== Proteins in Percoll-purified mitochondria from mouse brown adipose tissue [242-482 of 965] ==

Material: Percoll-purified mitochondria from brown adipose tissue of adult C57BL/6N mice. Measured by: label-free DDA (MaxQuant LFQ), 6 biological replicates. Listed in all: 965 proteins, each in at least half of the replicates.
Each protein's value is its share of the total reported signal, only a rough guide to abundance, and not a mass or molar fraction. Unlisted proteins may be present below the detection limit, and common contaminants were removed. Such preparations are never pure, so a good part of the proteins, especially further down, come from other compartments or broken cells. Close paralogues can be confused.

rank,gene,share (%),found in,usual location
242,Clpp,0.03,6/6,mitochondrion
243,Cyb5r3,0.03,6/6,endoplasmic reticulum and mitochondrion
244,Dhrs4,0.029,6/6,peroxisome
245,Mlycd,0.028,6/6,cytoplasm and mitochondrion
246,Got2,0.028,6/6,mitochondrion and cell membrane
247,Uqcr11,0.028,6/6,mitochondrion
248,Coq5,0.028,6/6,mitochondrion
249,Timm9,0.028,6/6,mitochondrion
250,Gpx4,0.027,6/6,mitochondrion and cytoplasm
251,Dnaja3,0.027,6/6,mitochondrion and cytoplasm
252,Nfs1,0.027,6/6,mitochondrion
253,Micos13,0.027,6/6,mitochondrion
254,Sod1,0.027,6/6,cytoplasm and nucleus
255,Pdk1,0.026,6/6,mitochondrion
256,Clpx,0.026,6/6,
257,Rmdn1,0.026,6/6,cytoplasm and cytoskeleton
258,Pitrm1,0.026,6/6,mitochondrion
259,Ptgr3,0.025,6/6,peroxisome
260,Txn2,0.025,6/6,mitochondrion
261,Suox,0.025,6/6,mitochondrion
262,Tacc3,0.025,4/6,cytoplasm and cytoskeleton
263,Chchd6,0.024,6/6,mitochondrion
264,Slc25a22,0.023,6/6,mitochondrion
265,Mtx1,0.023,6/6,mitochondrion
266,Mcee,0.022,6/6,mitochondrion
267,Atp5pf,0.022,6/6,mitochondrion
268,Fahd1,0.022,6/6,mitochondrion and cytoplasm
269,Acad12,0.022,6/6,
270,Sfxn5,0.022,6/6,mitochondrion
271,Timm10,0.022,6/6,mitochondrion
272,Mtarc2,0.022,6/6,mitochondrion and peroxisome
273,Stoml2,0.021,6/6,cell membrane and mitochondrion
274,Mrps22,0.021,6/6,mitochondrion
275,Apoo,0.021,6/6,mitochondrion and endoplasmic reticulum
276,Poldip2,0.021,6/6,mitochondrion and nucleus
277,Fech,0.021,6/6,mitochondrion
278,Slc25a42,0.021,6/6,mitochondrion
279,Taco1,0.021,6/6,mitochondrion
280,Lypla1,0.02,6/6,cytoplasm and cell membrane
281,Ndufaf1,0.02,6/6,mitochondrion
282,Slc25a51,0.02,6/6,mitochondrion
283,Pam16,0.02,6/6,mitochondrion
284,Akr1b10,0.02,6/6,
285,Chdh,0.02,6/6,mitochondrion
286,Fdxr,0.02,6/6,mitochondrion
287,Hba,0.02,6/6,
288,Dnajc11,0.02,6/6,mitochondrion
289,Pmpcb,0.02,6/6,mitochondrion
290,Ecsit,0.019,6/6,cytoplasm and nucleus
291,Prodh,0.019,6/6,mitochondrion
292,Slirp,0.019,6/6,mitochondrion and nucleus
293,Ndufb11,0.019,6/6,mitochondrion
294,Ociad1,0.019,6/6,endosome
295,Mmaa,0.019,6/6,mitochondrion and cytoplasm
296,Bcl2l13,0.018,6/6,mitochondrion
297,Hbb-bs,0.018,6/6,
298,Glod4,0.018,6/6,mitochondrion
299,Akr7a2,0.017,6/6,mitochondrion and Golgi
300,Ctsd,0.017,6/6,lysosome and melanosome
301,Tfam,0.017,6/6,mitochondrion and nucleus
302,Rab1a,0.017,6/6,
303,Gfm2,0.017,6/6,mitochondrion
304,Ppia,0.016,6/6,cytoplasm and secreted
305,Myh4,0.016,6/6,cytoplasm and myofibril
306,Eno1,0.016,6/6,cytoplasm and cell membrane
307,Abcb8,0.016,6/6,mitochondrion
308,Fdx1,0.016,6/6,mitochondrion
309,Timm13,0.016,6/6,mitochondrion
310,Cox7a2l,0.016,6/6,mitochondrion
311,Gpd1,0.016,6/6,cytoplasm
312,Tsfm,0.016,6/6,mitochondrion
313,Mrps27,0.016,6/6,cytoplasm and mitochondrion
314,Pnpt1,0.016,6/6,cytoplasm and mitochondrion
315,Aldoa,0.016,6/6,cytoplasm and myofibril
316,Ldhd,0.015,6/6,mitochondrion
317,Gstz1,0.015,6/6,cytoplasm
318,Dglucy,0.015,6/6,mitochondrion
319,Ptrh2,0.015,6/6,mitochondrion
320,Ndufa1,0.015,6/6,mitochondrion
321,Atp5f1e,0.015,6/6,mitochondrion
322,Dhodh,0.014,6/6,mitochondrion
323,Dap3,0.014,6/6,mitochondrion
324,Naxe,0.014,6/6,mitochondrion and secreted
325,Serhl,0.014,6/6,cytoplasm and perinuclear region
326,Eef1a1,0.014,6/6,cytoplasm and nucleus
327,Hk1,0.014,6/6,mitochondrion and cytoplasm
328,Rtn4ip1,0.014,6/6,mitochondrion
329,Pcbd2,0.014,6/6,
330,Slc25a19,0.014,6/6,mitochondrion
331,Oxsm,0.014,6/6,mitochondrion
332,Oxnad1,0.014,6/6,
333,Atp5mg,0.014,6/6,mitochondrion
334,Sdhaf2,0.014,6/6,mitochondrion
335,Cpa3,0.013,6/6,cytoplasmic vesicle and secretory vesicle
336,Pdp2,0.013,6/6,mitochondrion
337,mt-Co3,0.013,6/6,mitochondrion
338,Oat,0.013,6/6,mitochondrion
339,Atp5mf,0.013,5/6,mitochondrion
340,Cox20,0.013,6/6,mitochondrion
341,Nfu1,0.013,6/6,mitochondrion and cytoplasm
342,Lars2,0.013,6/6,mitochondrion
343,Gapdh,0.013,6/6,cytoplasm and cytosol
344,Etfrf1,0.013,6/6,mitochondrion
345,Mtnd4,0.013,6/6,mitochondrion
346,Tomm40,0.013,6/6,mitochondrion
347,Mrpl37,0.013,6/6,mitochondrion
348,Oxa1l,0.013,6/6,mitochondrion
349,Hccs,0.012,6/6,mitochondrion and membrane
350,Nudt13,0.012,6/6,mitochondrion
351,Ptcd3,0.012,6/6,mitochondrion
352,Ndufaf2,0.012,6/6,mitochondrion
353,Mrps9,0.012,6/6,mitochondrion
354,Tkt,0.012,6/6,
355,Tmem143,0.012,6/6,membrane
356,Mmab,0.012,6/6,mitochondrion
357,Hspa5,0.012,6/6,endoplasmic reticulum and melanosome
358,Plpbp,0.012,6/6,
359,Fam210a,0.012,6/6,membrane and mitochondrion
360,Nipsnap1,0.012,6/6,mitochondrion
361,Ucp3,0.011,6/6,mitochondrion
362,Spg7,0.011,6/6,mitochondrion
363,Mrps23,0.011,6/6,mitochondrion
364,Mtnd5,0.011,6/6,mitochondrion
365,Prxl2a,0.011,6/6,cytoplasm and secreted
366,Mrpl1,0.011,6/6,mitochondrion
367,Coa3,0.011,6/6,mitochondrion
368,Mrpl40,0.011,6/6,mitochondrion
369,Sdr39u1,0.011,6/6,
370,Coq10a,0.011,6/6,
371,Msra,0.011,6/6,mitochondrion and cytoplasm
372,Sirt5,0.011,6/6,mitochondrion and cytoplasm
373,Amacr,0.011,6/6,peroxisome and mitochondrion
374,Mpst,0.011,6/6,cytoplasm and mitochondrion
375,Ethe1,0.011,6/6,cytoplasm and nucleus
376,Mrps35,0.011,6/6,mitochondrion
377,Mgst1,0.011,6/6,endoplasmic reticulum and mitochondrion
378,Agk,0.011,6/6,mitochondrion
379,Cyb5a,0.011,6/6,endoplasmic reticulum and microsome membrane
380,Mrps15,0.01,6/6,mitochondrion
381,Mrps7,0.01,6/6,mitochondrion
382,Ssbp1,0.01,6/6,mitochondrion
383,Park7,0.01,6/6,cell membrane and cytoplasm
384,Mtfp1,0.01,6/6,mitochondrion
385,Mrpl30,0.0099,6/6,mitochondrion
386,Cbr1,0.0098,6/6,cytoplasm
387,Ca5b,0.0098,6/6,mitochondrion
388,Hagh,0.0097,6/6,mitochondrion and cytoplasm
389,Timm8b,0.0097,6/6,mitochondrion
390,Sco1,0.0097,6/6,mitochondrion
391,Bckdk,0.0097,6/6,mitochondrion
392,Naxd,0.0097,6/6,mitochondrion
393,Cox17,0.0097,6/6,mitochondrion and cytoplasm
394,Mrps31,0.0096,6/6,mitochondrion
395,Ndufa11,0.0096,6/6,mitochondrion
396,Tomm20,0.0094,6/6,mitochondrion
397,Sqor,0.0094,6/6,mitochondrion
398,Echdc2,0.0094,6/6,mitochondrion
399,Shmt2,0.0093,6/6,mitochondrion and cytoplasm
400,Gcsh,0.0092,6/6,mitochondrion
401,Me3,0.0092,6/6,mitochondrion
402,Mrpl39,0.0092,6/6,mitochondrion
403,Bpnt1,0.0092,6/6,
404,Vapb,0.0092,6/6,endoplasmic reticulum
405,Isca2,0.0092,6/6,mitochondrion
406,Nmnat3,0.0091,6/6,mitochondrion
407,Lhfpl4,0.009,3/6,
408,Mrpl13,0.009,6/6,mitochondrion
409,Acly,0.009,6/6,cytoplasm and cytosol
410,Mrpl46,0.0089,6/6,mitochondrion
411,Cryz,0.0089,6/6,cytoplasm
412,Ccdc90b,0.0089,6/6,mitochondrion
413,Msrb2,0.0089,6/6,mitochondrion
414,Tpi1,0.0089,6/6,cytoplasm
415,Iscu,0.0088,6/6,mitochondrion
416,Glrx5,0.0087,6/6,mitochondrion
417,Mrps26,0.0087,6/6,mitochondrion
418,Mrpl44,0.0086,6/6,mitochondrion
419,Tmem14c,0.0085,6/6,mitochondrion
420,Lipt1,0.0085,6/6,mitochondrion
421,Nadk2,0.0085,6/6,mitochondrion
422,Maip1,0.0084,6/6,mitochondrion
423,Timm29,0.0084,6/6,mitochondrion
424,Atp5me,0.0084,6/6,mitochondrion
425,Mrps28,0.0084,6/6,mitochondrion
426,Tbrg4,0.0084,6/6,mitochondrion
427,Clpb,0.0083,6/6,mitochondrion
428,Mrps6,0.0083,6/6,mitochondrion
429,Hars2,0.0083,6/6,mitochondrion
430,Rab1b,0.0082,6/6,cytoplasm and membrane
431,Gpam,0.0082,6/6,mitochondrion
432,Akap1,0.0082,6/6,mitochondrion and endoplasmic reticulum
433,Sdhd,0.0082,6/6,mitochondrion
434,L2hgdh,0.0081,6/6,mitochondrion
435,Mrps34,0.0081,6/6,mitochondrion
436,Vars2,0.0081,6/6,mitochondrion
437,Mipep,0.008,6/6,mitochondrion
438,Mtch1,0.0078,6/6,mitochondrion
439,Yme1l1,0.0078,6/6,mitochondrion
440,Mavs,0.0078,6/6,mitochondrion and peroxisome
441,Tomm22,0.0076,6/6,mitochondrion
442,Surf1,0.0076,6/6,mitochondrion
443,Mfn2,0.0076,6/6,mitochondrion
444,Lyrm4,0.0076,6/6,mitochondrion and nucleus
445,Mrps5,0.0076,6/6,mitochondrion
446,Grhpr,0.0075,6/6,
447,Iba57,0.0074,6/6,mitochondrion
448,Mrpl45,0.0074,6/6,mitochondrion
449,Yars2,0.0074,6/6,mitochondrion
450,Bcs1l,0.0073,6/6,mitochondrion
451,Spr,0.0073,6/6,cytoplasm
452,Gadd45gip1,0.0073,6/6,mitochondrion and nucleus
453,Rab18,0.0072,6/6,endoplasmic reticulum and Golgi
454,Dguok,0.0072,6/6,mitochondrion and cytoplasm
455,Mrpl53,0.0072,6/6,mitochondrion
456,Atpaf2,0.0072,6/6,mitochondrion
457,Acyp2,0.0071,6/6,
458,Rars2,0.0071,6/6,mitochondrion
459,Hsp90ab1,0.0071,6/6,cytoplasm and melanosome
460,Fam136a,0.0071,6/6,
461,Ccdc51,0.0069,6/6,mitochondrion
462,Mrpl2,0.0069,6/6,mitochondrion
463,Calr,0.0069,6/6,endoplasmic reticulum and cytoplasm
464,Rab10,0.0068,6/6,cytoplasmic vesicle membrane and Golgi
465,Tars2,0.0068,6/6,mitochondrion
466,Ndufaf4,0.0068,6/6,mitochondrion and membrane
467,Cyb5b,0.0067,6/6,mitochondrion
468,Alb,0.0067,6/6,secreted
469,Bola3,0.0067,6/6,mitochondrion
470,Mrrf,0.0066,6/6,mitochondrion
471,Acp6,0.0066,6/6,mitochondrion
472,Mrps30,0.0065,6/6,mitochondrion
473,Tspo,0.0065,6/6,mitochondrion and membrane
474,Rab11b,0.0065,6/6,recycling endosome membrane and cytoplasmic vesicle
475,Mrpl11,0.0065,6/6,mitochondrion
476,Timm21,0.0064,6/6,mitochondrion
477,Rab7a,0.0064,6/6,cytoplasmic vesicle and phagosome membrane
478,Ndufaf7,0.0064,6/6,mitochondrion
479,Hdhd5,0.0063,6/6,
480,Fxn,0.0063,6/6,mitochondrion and cytoplasm
481,Isca1,0.0062,6/6,mitochondrion
482,Mrpl47,0.0062,6/6,mitochondrion